== Kryptolebias marmoratus XP_017285939.1, myoglobin-like ==

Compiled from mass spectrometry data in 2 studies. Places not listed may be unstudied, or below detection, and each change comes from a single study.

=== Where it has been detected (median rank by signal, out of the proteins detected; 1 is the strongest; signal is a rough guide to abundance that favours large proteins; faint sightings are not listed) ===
* brain | #40 of 810 (1 study)
* forebrain | #120 of 1200 (1 study)
* liver | #110 of 800 (1 study)